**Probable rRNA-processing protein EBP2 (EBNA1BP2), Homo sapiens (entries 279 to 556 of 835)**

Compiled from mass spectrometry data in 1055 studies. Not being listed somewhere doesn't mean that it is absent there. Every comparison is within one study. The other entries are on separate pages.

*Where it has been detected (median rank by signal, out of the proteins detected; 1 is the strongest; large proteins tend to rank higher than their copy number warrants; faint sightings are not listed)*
• LNCaP-abl cells; no. 820 of 1900 (1 study)
• RT-112 cells; no. 960 of 2600 (2 studies, 220 to 1700)
• prostate tumor orthograft (Homo sapiens with Mus musculus); no. 1000 of 3000 (1 study)
• urothelial cells (Homo sapiens with BK polyomavirus); no. 1600 of 7500 (1 study)
• T cells; no. 1300 of 4400 (5 studies, 790 to 2800)
• dermal microvascular endothelial cells; no. 1600 of 6700 (2 studies, 1200 to 1900)
• MM.1S cells; no. 1400 of 5600 (8 studies, middle half 1400 to 1700)
• OPM-2 cells; no. 1700 of 8100 (1 study)
• WM239A cells; no. 1600 of 7200 (1 study)
• glioblastoma cells; no. 1400 of 5000 (4 studies, 1300 to 4000)
• PC-3 cells; no. 1500 of 5800 (10 studies, middle half 1300 to 2100)
• RPMI-8226 cells; no. 1500 of 6200 (2 studies)
• SK-HEP-1 cells; no. 1200 of 3600 (1 study)
• Hs 766T cells; no. 890 of 2100 (1 study)
• OVCAR-8 cells; no. 1500 of 6000 (3 studies, 1200 to 1700)
• HFFF-TERT fibroblasts (Homo sapiens with Vaccinia virus); no. 1600 of 6900 (2 studies, 1400 to 1800)
• EOL-1 cells; no. 1500 of 5900 (1 study)
• SW480 and SW620 cells; no. 1200 of 3700 (1 study)
• GSC456 glioblastoma stem cells; no. 1700 of 7000 (1 study)
• ME-1 cells; no. 1500 of 5800 (1 study)
• diffuse intrinsic pontine glioma cells; no. 1000 of 2600 (1 study)
• 1411H cells; no. 910 of 2100 (1 study)
• MV4-11 cells; no. 1600 of 6300 (6 studies, 1300 to 2300)
• HFFF-TERT fibroblasts; no. 1700 of 6900 (2 studies, 1400 to 1900)
• CD4+CCR6+ T cells; no. 1400 of 5000 (1 study)
• NCI-H292 cells; no. 1600 of 6000 (1 study)
• lymphoma cell lines; no. 1900 of 9100 (1 study)
• Ewing sarcoma cells; no. 1700 of 7300 (1 study)
• HPAF-II cells; no. 1400 of 4900 (1 study)
• VCaP cells; no. 1600 of 6300 (2 studies, 1300 to 1900)
• kidney organoids; no. 1300 of 4200 (1 study)
• LN-18 cells; no. 970 of 2300 (1 study)
• Caki-1 cells; no. 1200 of 3400 (1 study)
• C-28/I2 cells; no. 1300 of 3800 (1 study)
• MO3.13 cells; no. 850 of 1700 (4 studies, 660 to 1700)
• 786-O cells; no. 960 of 2200 (1 study)
• SEM cells; no. 1900 of 8100 (1 study)
• HPB-ALL cells; no. 1200 of 3200 (1 study)
• iPS cells; no. 1300 of 3800 (4 studies, 920 to 1800)
• A-498 cells; no. 1500 of 5300 (2 studies, 1400 to 1700)
• foreskin fibroblasts; no. 1800 of 7200 (1 study)
• PNT1A cells; no. 1500 of 5300 (1 study)
• MCF-7 cells; no. 1400 of 4800 (28 studies, middle half 1100 to 2000)
• colorectal cancer organoids; no. 1700 of 6300 (2 studies, 1100 to 2200)
• SCaBER cells; no. 1500 of 5400 (1 study)
• acute myeloid leukemia cells; no. 1400 of 4300 (1 study)
• iPSC-derived neural cells; no. 1900 of 8300 (1 study)
• tumor; no. 1700 of 6200 (1 study)
• U251 cells; no. 1600 of 5400 (3 studies, 660 to 2400)
• IMR-90 cells; no. 1800 of 7500 (1 study)
• CD34+ hematopoietic stem/progenitor cells; no. 1800 of 7000 (1 study)
• iPSC-derived midbrain progenitor cells; no. 1700 of 6700 (1 study)
• H1975 cells; no. 1200 of 3000 (1 study)
• U-87 MG cells; no. 1500 of 5200 (4 studies, 1200 to 2100)
• Caki-2 cells; no. 1200 of 3300 (1 study)
• patient-derived tumoroids; no. 1800 of 6600 (1 study)
• triple-negative breast cancer cells; no. 1000 of 2300 (1 study)
• intrahepatic cholangiocarcinoma cell lines; no. 1100 of 2700 (1 study)
• NB1 cells; no. 2000 of 8300 (2 studies, 1700 to 2200)
• H226 cells; no. 1200 of 3100 (1 study)
• lentoid bodies; no. 2000 of 8700 (1 study)
• ECRF24 cells; no. 1300 of 3300 (1 study)
• A549 cells (Homo sapiens with Severe acute respiratory syndrome coronavirus 2); no. 1400 of 4100 (4 studies, 1100 to 1500)
• OE33 cells; no. 1500 of 4600 (2 studies, 1300 to 1600)
• MEG-01 cells; no. 1900 of 7300 (2 studies, 1200 to 2600)
• PEO1 cells; no. 1700 of 6300 (1 study)
• Huh7 xenograft tumor (Homo sapiens with Mus musculus); no. 1500 of 4400 (1 study)
• amniotic fluid cells; no. 1200 of 2700 (1 study)
• intracellular in epithelial cells (Pseudomonas aeruginosa with Homo sapiens); no. 1400 of 4200 (1 study)
• bone marrow plasma cells; no. 1700 of 5900 (1 study)
• fibroblasts (Homo sapiens with human cytomegalovirus); no. 1800 of 6600 (1 study)
• Panc 10.05 cells; no. 1700 of 5500 (1 study)
• renal proximal tubular epithelial cells (Homo sapiens with BK polyomavirus); no. 1900 of 7500 (1 study)
• neural stem cells; no. 2100 of 8400 (2 studies, 1100 to 3000)
• ACHN cells; no. 1300 of 3400 (1 study)
• SUP-T1 cells; no. 1200 of 2700 (2 studies, 1100 to 1300)
• cervical squamous cell carcinoma cells; no. 1800 of 6300 (1 study)
• hTERT RPE-1 cells; no. 1900 of 7100 (3 studies, 1300 to 2200)
• SUIT-2 cells; no. 1100 of 2300 (2 studies, 880 to 1300)
• renal proximal tubular epithelial cells; no. 2000 of 7500 (1 study)
• MOLT-16 cells; no. 1300 of 3400 (1 study)
• P12-ICHIKAWA cells; no. 1300 of 3300 (1 study)
• Huh7 cells (Homo sapiens with Poliovirus); no. 970 of 1800 (1 study)
• NCI-H838 cells; no. 1300 of 3100 (1 study)
• NB4 cells; no. 1600 of 4900 (2 studies, 1000 to 2200)
• pleura; no. 1700 of 5500 (1 study)
• DKFZ-BT40 cells; no. 1700 of 5600 (1 study)
• HCT-15 cells; no. 1800 of 5900 (2 studies, 1700 to 1900)
• PL45 cells; no. 1200 of 2500 (1 study)
• SET-2 cells; no. 1800 of 5900 (1 study)
• HepAD38 cells; no. 1500 of 4400 (1 study)
• glioma stem cells; no. 2000 of 7000 (3 studies, 1800 to 2100)
• peripheral blood AML blasts; no. 1700 of 5500 (1 study)
• CCRF-CEM cells; no. 1400 of 3600 (1 study)
• AsPC-1 cells; no. 1700 of 5300 (2 studies, 1400 to 2000)
• OVSAHO cells; no. 1600 of 5000 (1 study)
• metastatic pancreatic ductal adenocarcinoma tumor; no. 2000 of 7000 (1 study)
• MOLT-4 cells; no. 1700 of 5600 (2 studies, 1400 to 2100)
• LN-229 cells; no. 1300 of 2900 (1 study)
• SUIT-2.028 cells; no. 980 of 1700 (1 study)
• HEK293T cells (Homo sapiens with Severe acute respiratory syndrome coronavirus 2); no. 1700 of 5200 (1 study)
• LNCaP cells; no. 1700 of 5000 (8 studies, middle half 1300 to 2000)
• NCM460 cells; no. 870 of 1300 (1 study)
• H1944 cells; no. 1200 of 2700 (1 study)
• SCC13 cells; no. 1600 of 4400 (1 study)
• lung adenocarcinoma cells; no. 2000 of 7100 (2 studies, 320 to 3700)
• HSMM-C3 cells; no. 1500 of 4100 (1 study)
• Ramos cells; no. 1600 of 4500 (5 studies, 840 to 2400)
• ARPE-19 cells; no. 1900 of 6600 (2 studies, 1600 to 2300)
• SNU-387 cells; no. 1900 of 6300 (2 studies, 1300 to 2500)
• brain endothelial cells; no. 2200 of 8500 (1 study)
• UMRC-2 cells; no. 1200 of 2400 (1 study)
• NUGC cells; no. 1100 of 2200 (1 study)
• WPMY-1 cells; no. 1300 of 3100 (1 study)
• epidermis; no. 1200 of 2600 (1 study)
• AC16 cells; no. 2000 of 6500 (2 studies, 1300 to 2600)
• HFF-1 cells (Homo sapiens with Human betaherpesvirus 5); no. 1700 of 5100 (1 study)
• RERF-LC-KJ cells; no. 1400 of 3300 (1 study)
• iPSC-derived astrocytes; no. 2000 of 6800 (4 studies, 1600 to 2500)
• HFF-1 cells; no. 1800 of 5400 (3 studies, 1400 to 2600)
• NT2-D1 cells; no. 1700 of 4800 (1 study)
• HFE cells; no. 1000 of 1700 (1 study)
• keratinocytes; no. 1600 of 4200 (4 studies, 1200 to 2000)
• NCI-H1650 cells; no. 1400 of 3300 (1 study)
• astrocytes (Homo sapiens with Human immunodeficiency virus 1 with Severe acute respiratory syndrome coronavirus 2); no. 1800 of 5600 (1 study)
• AGS cells; no. 1800 of 5300 (3 studies, 1600 to 2000)
• CaOV3 cells; no. 1800 of 5000 (1 study)
• THP-1 macrophages; no. 1700 of 4900 (7 studies, 1200 to 2200)
• ovarian carcinoma; no. 1600 of 4400 (1 study)
• HCA2 fibroblasts; no. 1100 of 2000 (1 study)
• HUVEC; no. 2000 of 6500 (5 studies, 1100 to 3100)
• umbilical vein endothelial cells; no. 1800 of 5400 (5 studies, 1100 to 2400)
• cancer-associated fibroblasts; no. 2100 of 6700 (2 studies, 1600 to 2500)
• CHME3 cells; no. 1500 of 3800 (1 study)
• colorectal adenoma; no. 1800 of 5200 (2 studies)
• HPAC cells; no. 1200 of 2400 (3 studies, 920 to 1700)
• HGEK-16 gingival keratinocytes; no. 1400 of 3100 (1 study)
• IGROV1 cells; no. 1800 of 5200 (1 study)
• trophectoderm stem cells; no. 1400 of 3000 (1 study)
• Huh7 cells (Homo sapiens with Zika virus); no. 1100 of 1800 (1 study)
• SK-OV-3 cells; no. 1600 of 3900 (5 studies, 760 to 2100)
• A673 cells; no. 2000 of 5900 (2 studies, 1800 to 2100)
• HSB-2 cells; no. 1500 of 3300 (1 study)
• H1688 cells; no. 1200 of 2200 (1 study)
• astrocytes (Homo sapiens with Severe acute respiratory syndrome coronavirus 2); no. 1900 of 5600 (1 study)
• coronary artery smooth muscle cells; no. 1600 of 4000 (1 study)
• AMO-1 cells; no. 1600 of 3900 (2 studies, 1600 to 1700)
• CD4+ CAR-T cells; no. 1900 of 5100 (1 study)
• DAOY cells; no. 2000 of 5900 (2 studies, 1000 to 3000)
• PEER cells; no. 1500 of 3400 (1 study)
• T2 cells; no. 1800 of 4700 (1 study)
• CD8+ T cells; no. 1400 of 2600 (1 study)
• SK-N-SH cells (Homo sapiens with West Nile virus); no. 1500 of 3200 (1 study)
• brainstem organoids; no. 1500 of 3000 (1 study)
• BT40 cells; no. 1800 of 4600 (1 study)
• tonsil; no. 1900 of 5000 (1 study)
• H4 neuroglioma cells; no. 1600 of 3500 (1 study)
• iPSC-derived podocytes; no. 1600 of 3400 (1 study)
• aortic endothelial cells; no. 2500 of 8600 (1 study)
• CHLA-266 cells; no. 1400 of 2700 (1 study)
• microglia; no. 2300 of 7200 (1 study)
• esophagus; no. 2100 of 5800 (3 studies, 1800 to 3500)
• C3A cells; no. 1600 of 3400 (1 study)
• Ewing sarcoma xenograft tumors (Homo sapiens with Mus musculus); no. 2000 of 5600 (1 study)
• peripheral blood leukemia cells; no. 2100 of 5600 (3 studies, 2000 to 2100)
• HK-2 cells; no. 1900 of 4600 (2 studies, 950 to 2800)
• pancreatic neuroendocrine neoplasm; no. 2300 of 7000 (1 study)
• lymphoblastoid cells; no. 1700 of 3600 (2 studies, 1300 to 2000)
• RPE1 cells; no. 1700 of 3800 (4 studies, 1400 to 1900)
• naive pluripotent stem cells; no. 1800 of 4300 (1 study)
• SCC61 cells; no. 1600 of 3300 (1 study)
• kidney endothelial cells; no. 2600 of 8500 (1 study)
• iPSC-derived dopaminergic neurons; no. 2600 of 8800 (1 study)
• stem cell-derived islets; no. 1900 of 4700 (1 study)
• HGEK-16 gingival keratinocytes (Homo sapiens with Aggregatibacter actinomycetemcomitans); no. 1600 of 3300 (1 study)
• lung endothelial cells; no. 2600 of 8500 (1 study)
• peripheral blood leukocytes; no. 1800 of 4100 (1 study)
• lung tumor; no. 2000 of 5100 (4 studies, 1500 to 2200)
• NIH:OVCAR-3 cells; no. 2000 of 4900 (1 study)
• Merkel cell carcinoma xenograft tumor (Homo sapiens with Mus musculus); no. 2900 of 11000 (1 study)
• HGEK-16 gingival keratinocytes (Homo sapiens with Aggregatibacter aphrophilus); no. 1600 of 3300 (1 study)
• SK-N-SH cells; no. 1600 of 3300 (1 study)
• blastocyst; no. 2100 of 5800 (1 study)
• CD34+ bone marrow cells; no. 1800 of 4100 (1 study)
• induced neurons; no. 2300 of 6700 (4 studies, 1700 to 3900)
• hepatic stellate cells; no. 2300 of 6400 (1 study)
• OV81.2 cells; no. 2400 of 7200 (1 study)
• CFPAC-1 cells; no. 1300 of 2100 (1 study)
• pancreatic cancer cell lines; no. 1700 of 3500 (1 study)
• peripheral blood mononuclear cells; no. 2200 of 6100 (4 studies, 1700 to 3500)
• pancreas; no. 2300 of 6200 (3 studies, 2200 to 3400)
• HGEK-16 gingival keratinocytes (Homo sapiens with Aggregatibacter aphrophilus with Aggregatibacter actinomycetemcomitans); no. 1700 of 3300 (1 study)
• astrocytes; no. 2000 of 4800 (2 studies, 1800 to 2200)
• K029A cells; no. 2400 of 6600 (1 study)
• memory T cells; no. 2200 of 5500 (1 study)
• SK-N-SH cells (Homo sapiens with Japanese encephalitis virus); no. 1600 of 3200 (1 study)
• N/TERT keratinocytes; no. 2000 of 4700 (1 study)
• endothelial colony forming cells; no. 2600 of 8300 (1 study)
• activated CD4+ T cells; no. 1700 of 3400 (1 study)
• fibroblasts (Homo sapiens with Murine respirovirus); no. 2500 of 7300 (1 study)
• mesenchymal stem cells; no. 2000 of 4800 (4 studies, 1300 to 3700)
• ovarian tumor; no. 2500 of 7300 (3 studies, 1900 to 2500)
• colorectal tumor; no. 2600 of 8000 (2 studies, 2600 to 2700)
• THP-1 cells (Homo sapiens with Mycobacterium marinum); no. 1600 of 3100 (1 study)
• iPSC-derived myoblasts; no. 2200 of 5700 (1 study)
• HPDE cells; no. 1500 of 2500 (1 study)
• naive T cells; no. 2200 of 5400 (1 study)
• cerebral organoids; no. 2300 of 6100 (7 studies, 1100 to 3400)
• mesangial cells; no. 2500 of 6800 (1 study)
• liver sinusoidal endothelial cells; no. 2500 of 6800 (1 study)
• THP-1 macrophages (Homo sapiens with Vaccinia virus); no. 2500 of 7200 (1 study)
• MRC-5 cells; no. 1800 of 3500 (1 study)
• induced regulatory T cells; no. 1800 of 3500 (1 study)
• 2102Ep cells; no. 1700 of 3200 (1 study)
• nasal epithelium ALI culture; no. 2000 of 4300 (1 study)
• bladder cancer cell lines; no. 2100 of 4900 (1 study)
• iPSC-derived neurons; no. 2500 of 6800 (6 studies, 510 to 5200)
• olfactory neuroepithelial cells; no. 1600 of 2900 (1 study)
• A549 cells (Homo sapiens with Influenza B virus); no. 2200 of 5300 (1 study)
• ALL-SIL cells; no. 1700 of 3300 (1 study)
• regulatory T cells; no. 1700 of 3100 (1 study)
• cortical organoids; no. 2100 of 4900 (1 study)
• myotubes; no. 2100 of 4800 (1 study)
• brain microvascular endothelial cells; no. 2100 of 4900 (5 studies, 1900 to 2500)
• liver endothelial cells; no. 2800 of 8400 (1 study)
• coronary artery endothelial cells; no. 2100 of 4800 (2 studies)
• iPSC-derived neuronal cells; no. 2700 of 7600 (1 study)
• nasal epithelium ALI culture (Homo sapiens with Severe acute respiratory syndrome coronavirus 2); no. 2000 of 4300 (1 study)
• blood outgrowth endothelial cells; no. 2800 of 8300 (1 study)
• MKL-1 cells (Homo sapiens with Merkel cell polyomavirus); no. 2000 of 3900 (1 study)
• KURAMOCHI cells; no. 2200 of 5100 (1 study)
• oral squamous cell carcinoma; no. 2100 of 4600 (1 study)
• LX-2 cells; no. 2700 of 7300 (2 studies, 2500 to 2900)
• Capan-2 cells; no. 1600 of 2400 (3 studies, 1400 to 1800)
• iPSC-derived retinal pigment epithelium; no. 2800 of 7600 (1 study)
• umbilical cord blood; no. 1500 of 2200 (1 study)
• cardiac endothelial cells; no. 2900 of 8400 (1 study)
• epidermis of skin equivalent; no. 1900 of 3700 (1 study)
• conventional CD4+ T cells; no. 1700 of 3000 (1 study)
• synovial fibroblasts; no. 2000 of 4100 (2 studies, 1500 to 2600)
• skeletal muscle myotubes; no. 1900 of 3400 (2 studies, 1700 to 2100)
• breast tumor; no. 2200 of 4600 (5 studies, 1200 to 2700)
• medulloblastoma tumor; no. 2900 of 8300 (1 study)
• MCF7-TR cells; no. 1800 of 3100 (1 study)
• Ishikawa cells; no. 2400 of 5400 (2 studies, 2100 to 2600)
• RPTEC/TERT1 cells; no. 1900 of 3300 (2 studies, 1600 to 2200)
• AML blasts; no. 2500 of 5800 (2 studies, 2100 to 2800)
• epidermal keratinocytes; no. 1900 of 3400 (2 studies, 1500 to 2300)
• KGN cells; no. 2100 of 4100 (3 studies, 1600 to 2200)
• ChiPS4 cells; no. 2000 of 3900 (1 study)
• OCI cells; no. 1800 of 2900 (1 study)
• midbrain organoids; no. 2600 of 6300 (1 study)
• glioblastoma stem cells; no. 1600 of 2500 (1 study)
• MUTZ-3 cells; no. 2100 of 4200 (1 study)
• HCCLM3 cells; no. 2500 of 5800 (1 study)
• pancreatic tumor epithelium; no. 1900 of 3200 (1 study)
• kidney; no. 2400 of 5200 (2 studies, 1700 to 3100)
• A549-ACE2 cells (Homo sapiens with Severe acute respiratory syndrome-related coronavirus); no. 2500 of 5700 (1 study)
• jejunal enteroids; no. 2700 of 6700 (1 study)
• 3D bone model; no. 1900 of 3300 (1 study)
• KARPAS-45 cells; no. 1900 of 3400 (1 study)
• prostate cancer organoids; no. 2800 of 7100 (1 study)
• dermal fibroblasts; no. 2600 of 5800 (7 studies, 1500 to 3400)
• articular chondrocytes; no. 2900 of 7200 (1 study)
• podocytes; no. 1800 of 2900 (1 study)
• HMEC-1 cells; no. 2000 of 3300 (1 study)
• exocrine pancreas; no. 2600 of 5800 (2 studies, 2200 to 3000)
• medulloblastoma; no. 3000 of 7700 (2 studies, 2900 to 3100)
• LS1034 cells; no. 3100 of 7900 (1 study)
• monocyte-derived macrophages; no. 2600 of 5700 (4 studies, 1300 to 3500)
• CD3+ T cells; no. 1900 of 3100 (1 study)
• SW1710 cells; no. 1800 of 2500 (1 study)
• DKFZ-BT66 cells; no. 2700 of 5700 (1 study)
• hepatocytes; no. 2600 of 5200 (1 study)
• kidney tubulointerstitium; no. 2900 of 6800 (1 study)
• epithelial cells; no. 1900 of 2900 (1 study)
• MNT-1 cells; no. 2700 of 5800 (2 studies, 2000 to 3400)
• iPSC-derived astrocytes (Homo sapiens with JC polyomavirus); no. 3100 of 7600 (1 study)